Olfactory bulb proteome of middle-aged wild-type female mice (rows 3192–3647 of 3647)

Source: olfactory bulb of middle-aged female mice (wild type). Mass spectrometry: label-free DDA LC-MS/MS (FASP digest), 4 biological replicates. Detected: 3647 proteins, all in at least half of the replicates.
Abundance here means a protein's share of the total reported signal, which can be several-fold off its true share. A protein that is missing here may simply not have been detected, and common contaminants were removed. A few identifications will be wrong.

Pcif1 mRNA (2'-O-methyladenosine-N(6)-)-methyltransferase | 11 ppm
Rnf11 RING finger protein 11 | 11 ppm
Cdk5r1 Cyclin-dependent kinase 5 activator 1 | 11 ppm
Srp54 Signal recognition particle subunit SRP54 | 11 ppm
Mrpl39 Large ribosomal subunit protein mL39 | 11 ppm
Cnot3 CCR4-NOT transcription complex subunit 3 | 11 ppm
Camk2n1 Calcium/calmodulin-dependent protein kinase II inhibitor 1 | 11 ppm
Rabgef1 Rab5 GDP/GTP exchange factor | 11 ppm
Zfyve1 Zinc finger FYVE domain-containing protein 1 | 11 ppm
Cmbl Carboxymethylenebutenolidase homolog | 11 ppm
Mrpl43 Large ribosomal subunit protein mL43 | 11 ppm
Mrpl23 Large ribosomal subunit protein uL23m | 11 ppm
Egln1 Egl nine homolog 1 | 11 ppm
Zc3h15 Zinc finger CCCH domain-containing protein 15 | 11 ppm
Eif5b Eukaryotic translation initiation factor 5B | 11 ppm
Txndc12 Thioredoxin domain-containing protein 12 | 11 ppm
Chrm4 Muscarinic acetylcholine receptor M4 | 11 ppm
Rpgr X-linked retinitis pigmentosa GTPase regulator | 11 ppm
Gapvd1 GTPase-activating protein and VPS9 domain-containing protein 1 | 11 ppm
Ssr4 Translocon-associated protein subunit delta | 11 ppm
RTRAF RNA transcription, translation and transport factor protein | 11 ppm
Sh2d5 SH2 domain-containing protein 5 | 11 ppm
Ctps2 CTP synthase 2 | 11 ppm
Surf4 Surfeit locus protein 4 | 11 ppm
Acy1 Aminoacylase-1 | 11 ppm
Gmppa Mannose-1-phosphate guanylyltransferase regulatory subunit alpha | 11 ppm
Cdh4 Cadherin-4 | 11 ppm
Arhgap22 Rho GTPase-activating protein 22 | 11 ppm
Znf385a Zinc finger protein 385A | 11 ppm
Lzts1 Leucine zipper putative tumor suppressor 1 | 11 ppm
Kcnh4 Voltage-gated delayed rectifier potassium channel KCNH4 | 11 ppm
Ctbp2 C-terminal-binding protein 2 | 11 ppm
Rpl38 Large ribosomal subunit protein eL38 | 11 ppm
Gfod1 Glucose-fructose oxidoreductase domain-containing protein 1 | 11 ppm
Etnppl Ethanolamine-phosphate phospho-lyase | 11 ppm
Usp8 Ubiquitin carboxyl-terminal hydrolase 8 | 11 ppm
Clasp2 CLIP associating protein 2 | 11 ppm
Sco2 Protein SCO2 homolog, mitochondrial | 11 ppm
Rab28 Ras-related protein Rab-28 | 11 ppm
Stambp STAM-binding protein | 11 ppm
Tdrd3 Tudor domain-containing protein 3 | 11 ppm
Ppox Protoporphyrinogen oxidase | 10 ppm
Pcsk1 Neuroendocrine convertase 1 | 10 ppm
Adpgk ADP-dependent glucokinase | 10 ppm
Pak3 Serine/threonine-protein kinase PAK 3 | 10 ppm
Rgs7bp Regulator of G-protein signaling 7-binding protein | 10 ppm
Ppm1f Protein phosphatase 1F | 10 ppm
Tm2d2 TM2 domain-containing protein 2 | 10 ppm
Gadd45gip1 Large ribosomal subunit protein mL64 | 10 ppm
Gpr37l1 G-protein coupled receptor 37-like 1 | 10 ppm
Dynll1 Dynein light chain 1, cytoplasmic | 10 ppm
Eml2 Echinoderm microtubule-associated protein-like 2 | 10 ppm
Sorbs3 Vinexin | 10 ppm
Fam171a1 Family with sequence similarity 171, member A1 | 10 ppm
Jam2 Junctional adhesion molecule B | 10 ppm
Pdk2 [Pyruvate dehydrogenase (acetyl-transferring)] kinase isozyme 2, mitochondrial | 10 ppm
Plcxd3 PI-PLC X domain-containing protein 3 | 10 ppm
Gucy1a1 Guanylate cyclase soluble subunit alpha-1 | 10 ppm
Als2 Alsin | 10 ppm
Slc25a42 Mitochondrial coenzyme A transporter SLC25A42 | 10 ppm
Rap2b Ras-related protein Rap-2b | 10 ppm
Bcl11b B-cell lymphoma/leukemia 11B | 10 ppm
P4ha1 Prolyl 4-hydroxylase subunit alpha-1 | 10 ppm
Shisa9 Protein shisa-9 | 10 ppm
Cavin2 Caveolae-associated protein 2 | 10 ppm
Stambpl1 AMSH-like protease | 10 ppm
Elavl2 ELAV-like protein 2 | 9.9 ppm
Wars2 Tryptophan--tRNA ligase, mitochondrial | 9.9 ppm
Znf22 Zinc finger protein 22 | 9.9 ppm
Mbd3 Methyl-CpG-binding domain protein 3 | 9.9 ppm
Ap3s1 AP-3 complex subunit sigma-1 | 9.9 ppm
Rnf14 E3 ubiquitin-protein ligase RNF14 | 9.9 ppm
Gnpda1 Glucosamine-6-phosphate deaminase 1 | 9.9 ppm
Armc10 Armadillo repeat-containing protein 10 | 9.9 ppm
Ilk Scaffold protein ILK | 9.9 ppm
Cul9 Cullin-9 | 9.9 ppm
Fmod Fibromodulin | 9.9 ppm
Zfyve19 Abscission/NoCut checkpoint regulator | 9.8 ppm
Map2k2 Dual specificity mitogen-activated protein kinase kinase 2 | 9.8 ppm
Islr Immunoglobulin superfamily containing leucine-rich repeat protein | 9.8 ppm
Ccdc92 Coiled-coil domain-containing protein 92 | 9.8 ppm
Prmt3 Protein arginine N-methyltransferase 3 | 9.7 ppm
Retreg3 Reticulophagy regulator 3 | 9.7 ppm
Stx16 Syntaxin-16 | 9.7 ppm
Enpp1 Ectonucleotide pyrophosphatase/phosphodiesterase family member 1 | 9.7 ppm
Echdc1 Ethylmalonyl-CoA decarboxylase | 9.7 ppm
Acsl4 Long-chain-fatty-acid--CoA ligase 4 | 9.7 ppm
Slc25a51 Mitochondrial nicotinamide adenine dinucleotide transporter SLC25A51 | 9.6 ppm
Dgkh Diacylglycerol kinase eta | 9.6 ppm
Mettl26 Methyltransferase-like 26 | 9.6 ppm
Phf3 PHD finger protein 3 | 9.6 ppm
Mzt2 Mitotic-spindle organizing protein 2 | 9.6 ppm
Marchf5 E3 ubiquitin-protein ligase MARCHF5 | 9.6 ppm
Maged2 Melanoma-associated antigen D1 | 9.5 ppm
Pon3 Serum paraoxonase/lactonase 3 | 9.5 ppm
Efnb3 Ephrin-B3 | 9.5 ppm
Abi3 ABI gene family member 3 | 9.5 ppm
H3c2 Histone H3.2 | 9.5 ppm
Gtf3c2 General transcription factor 3C polypeptide 2 | 9.4 ppm
Cstb Cystatin-B | 9.4 ppm
Prkra Interferon-inducible double-stranded RNA-dependent protein kinase activator A | 9.4 ppm
Inppl1 Phosphatidylinositol 3,4,5-trisphosphate 5-phosphatase 2 | 9.4 ppm
Rab12 Ras-related protein Rab-12 | 9.4 ppm
Ptpdc1 Protein tyrosine phosphatase domain-containing protein 1 | 9.3 ppm
H3c1 Histone H3.1 | 9.3 ppm
Septin8 Septin 8 | 9.3 ppm
Yes1 Tyrosine-protein kinase Yes | 9.3 ppm
Thoc1 THO complex subunit 1 | 9.3 ppm
Rab8a Ras-related protein Rab-8A | 9.3 ppm
Vps4b Vacuolar protein sorting-associated protein 4B | 9.3 ppm
Vps50 Syndetin | 9.2 ppm
Hccs Holocytochrome c-type synthase | 9.2 ppm
Tenm3 Teneurin-3 | 9.1 ppm
Wdr91 WD repeat-containing protein 91 | 9.1 ppm
Map2k7 Dual specificity mitogen-activated protein kinase kinase 7 | 9.1 ppm
Gfm1 Elongation factor G, mitochondrial | 9.1 ppm
Znf706 Zinc finger protein 706 | 9.1 ppm
Pcyt1b Choline-phosphate cytidylyltransferase B | 9 ppm
Ccdc47 PAT complex subunit CCDC47 | 9 ppm
Rbm7 RNA-binding protein 7 | 9 ppm
Vps45 Vacuolar protein sorting-associated protein 45 | 9 ppm
Mcrip1 Mapk-regulated corepressor-interacting protein 1 | 9 ppm
Amigo1 Amphoterin-induced protein 1 | 9 ppm
Cacng7 Voltage-dependent calcium channel gamma-7 subunit | 8.9 ppm
Hdhd3 Haloacid dehalogenase-like hydrolase domain-containing protein 3 | 8.9 ppm
Arih1 E3 ubiquitin-protein ligase ARIH1 | 8.9 ppm
Hapln4 Hyaluronan and proteoglycan link protein 4 | 8.8 ppm
Cers2 Ceramide synthase 2 | 8.8 ppm
Mtco1 Cytochrome c oxidase subunit 1 | 8.8 ppm
Itch E3 ubiquitin-protein ligase Itchy | 8.8 ppm
Hmbs Porphobilinogen deaminase | 8.8 ppm
Rhoc Rho-related GTP-binding protein RhoC | 8.8 ppm
Mrps34 Small ribosomal subunit protein mS34 | 8.8 ppm
Sike1 Suppressor of IKBKE 1 | 8.8 ppm
Pdcd2 Programmed cell death protein 2 | 8.7 ppm
Coq3 Ubiquinone biosynthesis O-methyltransferase, mitochondrial | 8.7 ppm
Cacna1i Voltage-dependent T-type calcium channel subunit alpha | 8.7 ppm
Prrt1 Proline-rich transmembrane protein 1 | 8.7 ppm
Snrpf Small nuclear ribonucleoprotein F | 8.7 ppm
Tmed9 Transmembrane emp24 domain-containing protein 9 | 8.7 ppm
Aldh3b1 Aldehyde dehydrogenase family 3 member B1 | 8.7 ppm
Arl6ip5 PRA1 family protein 3 | 8.6 ppm
Ctnnbl1 Beta-catenin-like protein 1 | 8.6 ppm
Arf1 ADP-ribosylation factor 1 | 8.6 ppm
Nup155 Nuclear pore complex protein Nup155 | 8.6 ppm
Tbcel Tubulin-specific chaperone cofactor E-like protein | 8.5 ppm
Dzank1 Double zinc ribbon and ankyrin repeat-containing protein 1 | 8.5 ppm
Echdc2 Enoyl-CoA hydratase domain-containing protein 2, mitochondrial | 8.5 ppm
Mpdz Multiple PDZ domain protein | 8.5 ppm
Grsf1 G-rich sequence factor 1 | 8.5 ppm
Prrc2b Protein PRRC2B | 8.5 ppm
Stx5 Syntaxin-5 | 8.5 ppm
Lrrfip1 Leucine rich repeat (in FLII) interacting protein 1 | 8.4 ppm
Pfkfb2 6-phosphofructo-2-kinase/fructose-2,6-bisphosphatase 2 | 8.4 ppm
Nifk MKI67 FHA domain-interacting nucleolar phosphoprotein | 8.4 ppm
Ubr3 E3 ubiquitin-protein ligase UBR3 | 8.4 ppm
Stx8 Syntaxin-8 | 8.4 ppm
Rgs10 Regulator of G-protein signaling 10 | 8.3 ppm
Sacs Sacsin | 8.3 ppm
Eif3f Eukaryotic translation initiation factor 3 subunit F | 8.3 ppm
Plg Plasminogen | 8.3 ppm
Pgrmc2 Membrane-associated progesterone receptor component 2 | 8.3 ppm
Fcsk L-fucose kinase | 8.2 ppm
Snx15 Sorting nexin-15 | 8.2 ppm
Macf1 Microtubule-actin cross-linking factor 1, isoforms 1/2/3/4 | 8.2 ppm
Atp8a2 Phospholipid-transporting ATPase IB | 8.2 ppm
Pi4kb Phosphatidylinositol 4-kinase beta | 8.2 ppm
Sipa1l2 Signal-induced proliferation-associated 1-like protein 2 | 8.1 ppm
Rgs12 Regulator of G-protein signaling 12 | 8.1 ppm
Stx6 Syntaxin-6 | 8.1 ppm
Ppih Peptidyl-prolyl cis-trans isomerase H | 8.1 ppm
Ctsb Cathepsin B | 8.1 ppm
Trappc6b Trafficking protein particle complex subunit 6B | 8.1 ppm
Fyn Tyrosine-protein kinase Fyn | 8 ppm
Aplp2 Amyloid beta precursor like protein 2 | 8 ppm
Agps Alkyldihydroxyacetonephosphate synthase, peroxisomal | 8 ppm
Kyat1 Kynurenine--oxoglutarate transaminase 1 | 8 ppm
Exoc2 Exocyst complex component 2 | 8 ppm
Lsm14a Protein LSM14 homolog A | 7.9 ppm
Gnai3 Guanine nucleotide-binding protein G(i) subunit alpha-3 | 7.9 ppm
Serpina1d Alpha-1-antitrypsin 1-4 | 7.8 ppm
Tbc1d10a TBC1 domain family member 10A | 7.8 ppm
Tpm3 Tropomyosin 3, gamma | 7.8 ppm
Snx9 Sorting nexin-9 | 7.8 ppm
Eif2b2 Translation initiation factor eIF2B subunit beta | 7.8 ppm
Lpcat4 Lysophospholipid acyltransferase LPCAT4 | 7.8 ppm
Gys1 Glycogen [starch] synthase, muscle | 7.7 ppm
Vil1 Villin-1 | 7.7 ppm
Zc3h7b Zinc finger CCCH type containing 7B | 7.7 ppm
Rmc1 Regulator of MON1-CCZ1 complex | 7.7 ppm
Txndc5 Thioredoxin domain-containing protein 5 | 7.7 ppm
Ubl4a Ubiquitin-like protein 4A | 7.7 ppm
Cln6 Ceroid-lipofuscinosis, neuronal 6 | 7.7 ppm
Oprd1 Delta-type opioid receptor | 7.7 ppm
Dgke Diacylglycerol kinase epsilon | 7.7 ppm
Trim46 Tripartite motif-containing protein 46 | 7.7 ppm
Apoh Beta-2-glycoprotein 1 | 7.7 ppm
Crtc3 CREB-regulated transcription coactivator 3 | 7.7 ppm
F3 Tissue factor | 7.6 ppm
Nrdc Nardilysin | 7.6 ppm
Abhd14b Putative protein-lysine deacylase ABHD14B | 7.6 ppm
Sord Sorbitol dehydrogenase | 7.6 ppm
Mrpl24 Large ribosomal subunit protein uL24m | 7.5 ppm
Scn8a Sodium channel protein | 7.5 ppm
Kcna1/Kcna3 Potassium voltage-gated channel subfamily A member 1 | 7.5 ppm
Slc12a6 Solute carrier family 12 member 6 | 7.5 ppm
Pitpnc1 Cytoplasmic phosphatidylinositol transfer protein 1 | 7.5 ppm
Acy3 N-acyl-aromatic-L-amino acid amidohydrolase (carboxylate-forming) | 7.4 ppm
Parva Alpha-parvin | 7.4 ppm
Mapk8ip2 C-Jun-amino-terminal kinase-interacting protein 2 | 7.4 ppm
Dnajb2 DnaJ homolog subfamily B member 2 | 7.4 ppm
Polr2c DNA-directed RNA polymerase II subunit RPB3 | 7.4 ppm
Etf1 Eukaryotic peptide chain release factor subunit 1 | 7.4 ppm
Tssc4 U5 small nuclear ribonucleoprotein TSSC4 | 7.4 ppm
Phf2 Lysine-specific demethylase PHF2 | 7.3 ppm
Gaa Lysosomal alpha-glucosidase | 7.3 ppm
Babam2 BRISC and BRCA1-A complex member 2 | 7.3 ppm
Rbm27 RNA-binding protein 27 | 7.3 ppm
Nudt3 Diphosphoinositol polyphosphate phosphohydrolase 1 | 7.3 ppm
Rbp1 Retinol-binding protein 1 | 7.3 ppm
Capg Macrophage-capping protein | 7.3 ppm
Itpk1 Inositol-tetrakisphosphate 1-kinase | 7.2 ppm
Emc1 ER membrane protein complex subunit 1 | 7.2 ppm
Pla2g7 Platelet-activating factor acetylhydrolase | 7.2 ppm
Cd5l CD5 antigen-like | 7.1 ppm
Jph3 Junctophilin-3 | 7.1 ppm
Tgfb1i1 Transforming growth factor beta-1-induced transcript 1 protein | 7.1 ppm
Xylb Xylulose kinase | 7 ppm
Cdh6 Cadherin-6 | 7 ppm
Washc5 WASH complex subunit 5 | 7 ppm
Znf598 E3 ubiquitin-protein ligase ZNF598 | 7 ppm
Aatk Serine/threonine-protein kinase LMTK1 | 7 ppm
Itm2c Integral membrane protein 2C | 7 ppm
Mdga1 MAM domain-containing glycosylphosphatidylinositol anchor protein 1 | 7 ppm
Dhrs7 Dehydrogenase/reductase SDR family member 7 | 7 ppm
Nxf1 Nuclear RNA export factor 1 | 6.9 ppm
Rars2 Probable arginine--tRNA ligase, mitochondrial | 6.9 ppm
Mcat Malonyl-CoA-acyl carrier protein transacylase, mitochondrial | 6.9 ppm
Lsm7 U6 snRNA-associated Sm-like protein LSm7 | 6.9 ppm
Lgals3bp Galectin-3-binding protein | 6.9 ppm
Mrpl14 Large ribosomal subunit protein uL14m | 6.9 ppm
Gtf3c1 General transcription factor 3C polypeptide 1 | 6.9 ppm
Prkaa1 5'-AMP-activated protein kinase catalytic subunit alpha-1 | 6.8 ppm
Adcy2 Adenylate cyclase type 2 | 6.8 ppm
Smad2 Mothers against decapentaplegic homolog 2 | 6.8 ppm
Hdac9 Histone deacetylase 9 | 6.8 ppm
Krt18 Keratin, type I cytoskeletal 18 | 6.7 ppm
Ctps1 CTP synthase 1 | 6.7 ppm
Osbpl1a Oxysterol-binding protein-related protein 1 | 6.7 ppm
Yars2 Tyrosine--tRNA ligase, mitochondrial | 6.7 ppm
Trappc13 Trafficking protein particle complex subunit 13 | 6.7 ppm
Luc7l3 Luc7-like protein 3 | 6.7 ppm
Pik3r4 Phosphoinositide 3-kinase regulatory subunit 4 | 6.7 ppm
Rbck1 RanBP-type and C3HC4-type zinc finger-containing protein 1 | 6.7 ppm
Napepld N-acyl-phosphatidylethanolamine-hydrolyzing phospholipase D | 6.6 ppm
Chd3 Chromodomain helicase DNA binding protein 3 | 6.6 ppm
Ptbp3 Polypyrimidine tract-binding protein 3 | 6.6 ppm
Mrpl57 Large ribosomal subunit protein mL63 | 6.6 ppm
Pdlim3 PDZ and LIM domain protein 3 | 6.6 ppm
Ipo4 Importin-4 | 6.5 ppm
Lrrc8a Volume-regulated anion channel subunit LRRC8A | 6.5 ppm
Ddx50 ATP-dependent RNA helicase DDX50 | 6.5 ppm
Pnkp Bifunctional polynucleotide phosphatase/kinase | 6.5 ppm
Tomm5 Mitochondrial import receptor subunit TOM5 homolog | 6.5 ppm
Myo16 Unconventional myosin-XVI | 6.5 ppm
Tmco1 Calcium load-activated calcium channel | 6.5 ppm
Rims4 Regulating synaptic membrane exocytosis protein 4 | 6.5 ppm
Cdc42ep1 Cdc42 effector protein 1 | 6.4 ppm
Slc35a4 | 6.4 ppm
Fam234b Protein FAM234B | 6.4 ppm
Cpne2 Copine-2 | 6.4 ppm
Sel1l Protein sel-1 homolog 1 | 6.4 ppm
Sema4b Semaphorin-4B | 6.3 ppm
Rbfox1 RNA binding protein fox-1 homolog 1 | 6.3 ppm
Wdr11 WD repeat-containing protein 11 | 6.3 ppm
Cluh Clustered mitochondria protein homolog | 6.3 ppm
Ccdc9 Coiled-coil domain-containing protein 9 | 6.3 ppm
Tomm40 Mitochondrial import receptor subunit TOM40 homolog | 6.2 ppm
Adck1 AarF domain-containing protein kinase 1 | 6.2 ppm
Asl Argininosuccinate lyase | 6.2 ppm
Pdcl Phosducin-like protein | 6.2 ppm
Syt12 Synaptotagmin-12 | 6.2 ppm
Slc20a2 Sodium-dependent phosphate transporter 2 | 6.2 ppm
Casp9 Caspase-9 | 6.2 ppm
Phactr3 Phosphatase and actin regulator 3 | 6.2 ppm
Camk1 Calcium/calmodulin-dependent protein kinase type 1 | 6.2 ppm
Prkacb cAMP-dependent protein kinase catalytic subunit beta | 6.2 ppm
Atg4b Cysteine protease ATG4B | 6.1 ppm
Dennd1a DENN domain-containing protein 1A | 6 ppm
Fyco1 FYVE and coiled-coil domain-containing protein 1 | 6 ppm
Pcdha7 Protocadherin alpha-7 | 6 ppm
Flywch1 FLYWCH-type zinc finger-containing protein 1 | 6 ppm
Raf1 RAF proto-oncogene serine/threonine-protein kinase | 6 ppm
Bgn Biglycan | 6 ppm
Tceal3 Transcription elongation factor A protein-like 3 | 5.9 ppm
Timm17b Mitochondrial import inner membrane translocase subunit Tim17-B | 5.9 ppm
Tbce Tubulin-specific chaperone E | 5.9 ppm
Dpy30 Protein dpy-30 homolog | 5.8 ppm
Serpini1 Neuroserpin | 5.8 ppm
Gba2 Non-lysosomal glucosylceramidase | 5.8 ppm
Map2k6 Dual specificity mitogen-activated protein kinase kinase 6 | 5.8 ppm
Gfra2 GDNF family receptor alpha-2 | 5.8 ppm
Gnpda2 Glucosamine-6-phosphate deaminase 2 | 5.7 ppm
Actl6a Actin-like protein 6A | 5.7 ppm
Tmx4 Thioredoxin-related transmembrane protein 4 | 5.7 ppm
Ift22 Intraflagellar transport protein 22 homolog | 5.7 ppm
Kcnh2 Voltage-gated inwardly rectifying potassium channel KCNH2 | 5.7 ppm
Taok2 Serine/threonine-protein kinase TAO2 | 5.6 ppm
Ccdc50 Coiled-coil domain-containing protein 50 | 5.6 ppm
Ube4b Ubiquitin conjugation factor E4 B | 5.6 ppm
Nos1ap Carboxyl-terminal PDZ ligand of neuronal nitric oxide synthase protein | 5.6 ppm
Morf4l1 Mortality factor 4-like protein 1 | 5.6 ppm
Syt3 Synaptotagmin-3 | 5.5 ppm
Ggact Gamma-glutamylaminecyclotransferase | 5.5 ppm
Frmd7 FERM domain-containing protein 7 | 5.5 ppm
Aifm3 Apoptosis-inducing factor 3 | 5.5 ppm
Golga7 Golgin subfamily A member 7 | 5.4 ppm
Pcdh19 Protocadherin-19 | 5.4 ppm
Arl1 ADP-ribosylation factor-like protein 1 | 5.4 ppm
Fads1 Acyl-CoA (8-3)-desaturase | 5.4 ppm
Rbm42 RNA-binding protein 42 | 5.3 ppm
Nup62 Nuclear pore glycoprotein p62 | 5.3 ppm
Emc3 ER membrane protein complex subunit 3 | 5.3 ppm
Uqcc4 Ubiquinol-cytochrome c reductase complex assembly factor 4 | 5.2 ppm
Dnaja4 DnaJ homolog subfamily A member 4 | 5.2 ppm
Rhbdf1 Inactive rhomboid protein 1 | 5.1 ppm
Ptprf Receptor-type tyrosine-protein phosphatase F | 5.1 ppm
Map3k5 Mitogen-activated protein kinase kinase kinase 5 | 5.1 ppm
Slc25a20 Mitochondrial carnitine/acylcarnitine carrier protein | 5.1 ppm
Gpd1l Glycerol-3-phosphate dehydrogenase 1-like protein | 5 ppm
Ppp2r5c Serine/threonine-protein phosphatase 2A 56 kDa regulatory subunit gamma isoform | 5 ppm
Scaf1 Splicing factor, arginine/serine-rich 19 | 5 ppm
Adcy6 Adenylate cyclase type 6 | 5 ppm
Sin3a Paired amphipathic helix protein Sin3a | 5 ppm
Ostc Oligosaccharyltransferase complex subunit OSTC | 5 ppm
Kcna2 Potassium voltage-gated channel subfamily A member 2 | 4.9 ppm
Timm23 Mitochondrial import inner membrane translocase subunit Tim23 | 4.9 ppm
Nelfa Negative elongation factor A | 4.9 ppm
Psmg1 Proteasome assembly chaperone 1 | 4.9 ppm
Papss1 Bifunctional 3'-phosphoadenosine 5'-phosphosulfate synthase 1 | 4.9 ppm
Nacc2 Nucleus accumbens-associated protein 2 | 4.9 ppm
Dpp9 Dipeptidyl peptidase 9 | 4.8 ppm
Galt Galactose-1-phosphate uridylyltransferase | 4.8 ppm
Spg21 Maspardin | 4.8 ppm
Abcb7 Iron-sulfur clusters transporter ABCB7, mitochondrial | 4.8 ppm
Cpsf3 Cleavage and polyadenylation specificity factor subunit 3 | 4.7 ppm
Thoc2 THO complex subunit 2 | 4.7 ppm
Msto1 Protein misato homolog 1 | 4.7 ppm
Rpp14 Hydroxyacyl-thioester dehydratase type 2 | 4.7 ppm
Asphd1 Aspartate beta-hydroxylase domain-containing protein 1 | 4.7 ppm
Tprg1l Tumor protein p63-regulated gene 1-like protein | 4.7 ppm
Jchain Immunoglobulin J chain | 4.7 ppm
Ppfia4 Liprin-alpha 4 | 4.7 ppm
Mvb12b Multivesicular body subunit 12B | 4.6 ppm
Gatd1 Glutamine amidotransferase-like class 1 domain-containing protein 1 | 4.6 ppm
Rpl22l1 Ribosomal protein eL22-like 1 | 4.6 ppm
Sirt3 NAD-dependent protein deacetylase sirtuin-3 | 4.6 ppm
Ift122 Intraflagellar transport protein 122 homolog | 4.5 ppm
Prkaa2 5'-AMP-activated protein kinase catalytic subunit alpha-2 | 4.5 ppm
Ddx19a ATP-dependent RNA helicase DDX19A | 4.5 ppm
Armt1 Damage-control phosphatase ARMT1 | 4.5 ppm
Cryzl2 Quinone oxidoreductase-like protein 2 | 4.4 ppm
Crot Peroxisomal carnitine O-octanoyltransferase | 4.4 ppm
Slc24a2 Sodium/potassium/calcium exchanger 2 | 4.4 ppm
Znf830 Zinc finger protein 830 | 4.4 ppm
Lhpp Phospholysine phosphohistidine inorganic pyrophosphate phosphatase | 4.4 ppm
Frmd8 FERM domain-containing protein 8 | 4.4 ppm
Wdr41 WD repeat-containing protein 41 | 4.3 ppm
Pak5 Serine/threonine-protein kinase PAK 5 | 4.3 ppm
Arhgap12 Rho GTPase-activating protein 12 | 4.3 ppm
Ostf1 Osteoclast-stimulating factor 1 | 4.3 ppm
Larp4b La-related protein 4B | 4.3 ppm
Vip VIP peptides | 4.2 ppm
Astn2 Astrotactin-2 | 4.2 ppm
Fntb Protein farnesyltransferase subunit beta | 4.1 ppm
Tbk1 Serine/threonine-protein kinase TBK1 | 4.1 ppm
Tmx1 Thioredoxin-related transmembrane protein 1 | 4.1 ppm
Cpn2 Carboxypeptidase N subunit 2 | 4.1 ppm
Itfg1 T-cell immunomodulatory protein | 4.1 ppm
Cr1l Complement component receptor 1-like protein | 4.1 ppm
Plgrkt Plasminogen receptor (KT) | 4.1 ppm
Sbno1 Protein strawberry notch homolog 1 | 4.1 ppm
Nptx2 Neuronal pentraxin-2 | 4 ppm
Scn1a Sodium channel protein type 1 subunit alpha | 3.9 ppm
Cth Cystathionine gamma-lyase | 3.9 ppm
Arl6ip6 ADP-ribosylation factor-like protein 6-interacting protein 6 | 3.9 ppm
Xpnpep3 Xaa-Pro aminopeptidase 3 | 3.8 ppm
Eomes Eomesodermin homolog | 3.8 ppm
Frmpd3 FERM and PDZ domain containing 3 | 3.8 ppm
Cyth1 Cytohesin-1 | 3.8 ppm
Epha4 Ephrin type-A receptor 4 | 3.7 ppm
Lrrc58 Leucine-rich repeat-containing protein 58 | 3.7 ppm
Senp8 Sentrin-specific protease 8 | 3.7 ppm
Sec11a Signal peptidase complex catalytic subunit SEC11A | 3.7 ppm
Kptn KICSTOR complex protein kaptin | 3.7 ppm
Rbm15b Putative RNA-binding protein 15B | 3.6 ppm
Btbd17 BTB/POZ domain-containing protein 17 | 3.6 ppm
Srp19 Signal recognition particle 19 kDa protein | 3.5 ppm
RO60 RNA-binding protein Ro60 | 3.4 ppm
Ptp4a2 Protein tyrosine phosphatase type IVA 2 | 3.4 ppm
Cfb Complement factor B | 3.4 ppm
Asns Asparagine synthetase [glutamine-hydrolyzing] | 3.4 ppm
Adhfe1 Hydroxyacid-oxoacid transhydrogenase, mitochondrial | 3.4 ppm
Zbtb7a Zinc finger and BTB domain-containing protein 7A | 3.4 ppm
Cpox Oxygen-dependent coproporphyrinogen-III oxidase, mitochondrial | 3.4 ppm
Cpd Carboxypeptidase D | 3.4 ppm
Dido1 Death-inducer obliterator 1 | 3.3 ppm
Exoc1 Exocyst complex component 1 | 3.3 ppm
Rgs3 Regulator of G-protein signaling 3 | 3.3 ppm
Lrtm2 Leucine-rich repeat and transmembrane domain-containing protein 2 | 3.2 ppm
Pelp1 Proline-, glutamic acid- and leucine-rich protein 1 | 3.2 ppm
Pdk3 [Pyruvate dehydrogenase (acetyl-transferring)] kinase isozyme 3, mitochondrial | 3.2 ppm
Srrm1 Serine/arginine repetitive matrix protein 1 | 3.2 ppm
Mrpl47 Large ribosomal subunit protein uL29m | 3.2 ppm
Agfg2 Arf-GAP domain and FG repeat-containing protein 2 | 3.1 ppm
Brinp2 BMP/retinoic acid-inducible neural-specific protein 2 | 3.1 ppm
Coq6 Ubiquinone biosynthesis monooxygenase COQ6, mitochondrial | 3.1 ppm
Ksr2 Kinase suppressor of Ras 2 | 3 ppm
Tbc1d1 TBC1 domain family member 1 | 3 ppm
Eeig2 EEIG family member 2 | 3 ppm
Shoc2 Leucine-rich repeat protein SHOC-2 | 2.9 ppm
Mms19 MMS19 nucleotide excision repair protein homolog | 2.9 ppm
Unc80 Protein unc-80 homolog | 2.9 ppm
Flad1 FAD synthase | 2.8 ppm
Exosc4 Exosome complex component RRP41 | 2.8 ppm
Adam11 Disintegrin and metalloproteinase domain-containing protein 11 | 2.8 ppm
Tsr2 Pre-rRNA-processing protein TSR2 homolog | 2.8 ppm
Gm2a Ganglioside GM2 activator | 2.7 ppm
Otud7a OTU domain-containing protein 7A | 2.7 ppm
Cryl1 Lambda-crystallin homolog | 2.7 ppm
Eloa Elongin-A | 2.7 ppm
Cdc37l1 Hsp90 co-chaperone Cdc37-like 1 | 2.6 ppm
Tle3 Transducin-like enhancer protein 3 | 2.6 ppm
Ppat Amidophosphoribosyltransferase | 2.6 ppm
Ggct Gamma-glutamylcyclotransferase | 2.6 ppm
Abhd4 (Lyso)-N-acylphosphatidylethanolamine lipase | 2.5 ppm
Mb21d2 Nucleotidyltransferase MB21D2 | 2.5 ppm
Kdm1a Lysine-specific histone demethylase 1A | 2.5 ppm
Pdpr Pyruvate dehydrogenase phosphatase regulatory subunit, mitochondrial | 2.4 ppm
Rps19bp1 Active regulator of SIRT1 | 2.4 ppm
Lamtor3 Ragulator complex protein LAMTOR3 | 2.3 ppm
Rap2c Ras-related protein Rap-2c | 2.3 ppm
Ncstn Nicastrin | 2.3 ppm
Acp6 Lysophosphatidic acid phosphatase type 6 | 2.3 ppm
Cops6 COP9 signalosome complex subunit 6 | 2.2 ppm
Plcb4 Phosphoinositide phospholipase C | 2 ppm
Cdk9 Cyclin-dependent kinase 9 | 1.9 ppm
Ufl1 E3 UFM1-protein ligase 1 | 1.8 ppm
Rab1a Ras-related protein Rab-1A | 1.8 ppm
Akap6 A-kinase anchor protein 6 | 1.7 ppm
Rpa3 Replication protein A 14 kDa subunit | 1.6 ppm
Mars2 Methionine--tRNA ligase, mitochondrial | 1.5 ppm
Serpina1b Alpha-1-antitrypsin 1-2 | 1.5 ppm
Angel2 Protein angel homolog 2 | 1 ppm
Fam13c Protein FAM13C | 0.97 ppm
Calb1 Calbindin | 0.25 ppm